spat-2 (Suppressor of PAr-Two defect), Caenorhabditis elegans

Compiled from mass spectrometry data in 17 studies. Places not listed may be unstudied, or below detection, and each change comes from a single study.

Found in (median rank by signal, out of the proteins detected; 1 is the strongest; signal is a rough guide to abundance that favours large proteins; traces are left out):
- gonad: #750 of 2500 (1 study)
- whole organism: #1200 of 4500 (5 studies, 600 to 2400)
- whole animal: #1300 of 5000 (3 studies, 960 to 4100)
- embryo: #1000 of 1900 (1 study)
- whole body: #1700 of 5100 (5 studies, 1100 to 2600)
- young adult: #2600 of 5400 (1 study)

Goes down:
- whole adult Caenorhabditis elegans worms fed E. coli HT115 | adult day 12 vs adult day 2, both control RNAi | 1.7x (n=5)
- whole wild-type Caenorhabditis elegans worms grown on E. coli | metformin (100 mM) vs untreated, in wild-type worms | 1.5x (n=3)

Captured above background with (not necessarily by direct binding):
- streptavidin pull-downs of biotinylated proteins from whole Caenorhabditis elegans animals | DAF-16::TurboID pull-down vs control line pull-down, wild-type background | 69x (n=3)
- streptavidin pull-downs of biotinylated proteins from whole Caenorhabditis elegans animals | DAF-16::TurboID pull-down in daf-2(e1370) vs control line pull-down | 54x (n=3)
- oligo(dT) pull-downs from young adult wild-type Caenorhabditis elegans worms | UV-crosslinked vs non-crosslinked oligo(dT) capture, wild type | 9.1x (n=2)
- oligo(dT) pull-downs from young adult vhl-1(ok161) mutant Caenorhabditis elegans worms | UV-crosslinked vs non-crosslinked oligo(dT) capture, vhl-1(ok161) mutant | 13x (n=2)

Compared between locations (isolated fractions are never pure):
- Caenorhabditis elegans | gonad vs intestine, single-worm tissue | 13x higher (n=6)
- Caenorhabditis elegans | gonad vs intestine, tissue pooled from five worms | 7.7x higher (n=4)
- Caenorhabditis elegans | gonad vs intestine | 54x higher (n=3)